S-Sulfocysteine

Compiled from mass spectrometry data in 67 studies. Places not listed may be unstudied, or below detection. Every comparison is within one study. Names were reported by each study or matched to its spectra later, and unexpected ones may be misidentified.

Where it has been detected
  blood plasma (Homo sapiens) — 14 studies
  blood serum (Mus musculus) — 7 studies
  blood plasma (Mus musculus) — 6 studies
  cecal contents (Mus musculus) — 5 studies
  blood serum (Homo sapiens) — 4 studies
  urine (Homo sapiens) — 3 studies
  feces (Mus musculus) — 3 studies
  blood serum (Canis lupus familiaris) — 2 studies
  feces (Homo sapiens) — 2 studies
  small intestine contents (Mus musculus) — 2 studies
  cecum (Mus musculus) — 2 studies
  edible part (Allium cepa) — 1 study
  edible part (Allium sativum) — 1 study
  MDCK cells (Canis lupus familiaris) — 1 study
  edible part (Capsicum annuum) — 1 study
  latex (Hevea brasiliensis) — 1 study
  blood serum (Homo sapiens with Plasmodium falciparum) — 1 study
  liver (Homo sapiens) — 1 study
  intestinal lumen (Homo sapiens) — 1 study
  stool (Homo sapiens) — 1 study
  cerebrospinal fluid (Homo sapiens) — 1 study
  clear cell renal cell carcinoma (Homo sapiens) — 1 study
  kidney (Homo sapiens) — 1 study
  liver (Macaca fascicularis) — 1 study
  blood serum (Macaca fascicularis) — 1 study
  hepatic portal vein serum (Macaca fascicularis) — 1 study
  gut (Mus musculus) — 1 study
  feces (Mus musculus with Bacteroides acidifaciens) — 1 study
  feces (Mus musculus with Escherichia coli) — 1 study
  cecal contents (Mus musculus with Clostridioides difficile) — 1 study
  lung (Mus musculus) — 1 study
  liver (Mus musculus) — 1 study
  blood plasma (Mus musculus with Plasmodium chabaudi) — 1 study
  hippocampus (Mus musculus) — 1 study
  hypothalamus (Mus musculus) — 1 study
  medulla (Mus musculus) — 1 study
  midbrain (Mus musculus) — 1 study
  olfactory bulb (Mus musculus) — 1 study
  pons (Mus musculus) — 1 study
  thalamus (Mus musculus) — 1 study
  basal ganglia (Mus musculus) — 1 study
  cecum (Mus musculus with Escherichia coli) — 1 study
  cecum (Mus musculus with microbial community) — 1 study
  spleen B cells (Mus musculus) — 1 study
  tumor-associated myeloid cells (Mus musculus) — 1 study
  cecal contents (Mus musculus with Eggerthella lenta) — 1 study
  large intestine contents (Mus musculus) — 1 study
  large intestine contents (Mus musculus with Eggerthella lenta) — 1 study
  small intestine contents (Mus musculus with Eggerthella lenta) — 1 study
  cultured kidney cells (Mus musculus) — 1 study
  colon contents (Mus musculus) — 1 study
  colon mucosa (Mus musculus) — 1 study
  microglia (Mus musculus) — 1 study
  proximal small intestine contents (Mus musculus) — 1 study
  mid small intestine contents (Mus musculus) — 1 study
  distal small intestine contents (Mus musculus) — 1 study
  Pfa1 cells (Mus musculus) — 1 study
  small cell lung cancer cells (Mus musculus) — 1 study
  CD8+ T cells (Mus musculus) — 1 study
  rumen fluid (Ovis aries) — 1 study
  blood plasma (Rattus norvegicus) — 1 study
  edible part (Spinacia oleracea) — 1 study
  small intestine contents (microbial community with Mus musculus) — 1 study
  feces (microbial community with Homo sapiens) — 1 study

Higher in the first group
  high-fat diet vs normal diet — blood plasma of C57BL/6 mice — 1.7x (n=5)
  ozone vs air exposure, both on normal drinking water — serum of adult male C57BL/6J mice — 1.7x (n=8)
  Plasmodium falciparum malaria vs before infection — serum of children — 1.7x (n=99)
  metronidazole vs untreated — serum of C57BL/6J mice bearing orthotopic PDAC tumors — 2.4x (n=5)
  low-fiber purified diet vs chow, both with anti-PD-1 — serum of female C57BL/6J mice bearing subcutaneous tumors — 1.6x (n=8)
  streptomycin treatment vs untreated — cecal contents of adult C57BL/6 mice — quantified only in Cecum streptomycin (n=4)
  DSS colitis (1.5% DSS for 5 days) vs control — cecal contents of C57BL/6 mice — 16x (n=5)
  36 °C vs 22 °C ambient temperature for 7 days — cecal contents of mice — 1.9x (n=10)
  amoxicillin vs vehicle — luminal contents of the cecum of C57BL/6 mice — 12x (n=6)
  amoxicillin vs vehicle — luminal contents of the colon of C57BL/6 mice — 3.9x (n=5)
  high-cellulose purified diet vs low-fiber purified diet, both with anti-PD-1 — feces of female C57BL/6J mice bearing subcutaneous tumors — 2.1x (n=6)
  ASCL1-high neuroendocrine floaters vs ASCL1-low non-neuroendocrine stickers — small cell lung cancer cells derived from Rb1/Trp53 floxed (RP) mouse tumours — 13x (n=10)

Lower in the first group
  30 h after C. difficile challenge vs before challenge — cecal content of cefoperazone-treated adult C57BL/6 mice — 6x (n=7)
  fiber-rich diet vs fiber-free diet — cecal contents of specific-pathogen-free female BALB/c mice — 3x (n=4)
  fiber-rich vs fiber-free diet, both germ-free — cecal contents of germ-free BALB/c mice — 5.6x (n=4)
  fiber-rich vs fiber-free diet, both colonized with 14SM — cecal contents of BALB/c mice colonized with a 14-member synthetic human gut microbiota — 12x (n=4)
  14SM colonization vs germ-free, both on fiber-free diet — cecal contents of BALB/c mice colonized with a 14-member synthetic human gut microbiota vs cecal contents of germ-free BALB/c mice — 20x (n=4)
  14SM colonization vs germ-free, both on fiber-rich diet — cecal contents of BALB/c mice colonized with a 14-member synthetic human gut microbiota vs cecal contents of germ-free BALB/c mice — 41x (n=4)
  Bacteroides acidifaciens colonization vs germ-free — feces of germ-free C57BL/6 mice — 12x (n=4)
  Clostridia consortium colonization vs germ-free — feces of germ-free C57BL/6 mice — 31x (n=4)
  colorectal cancer vs healthy controls — human feces — 5.3x (n=30)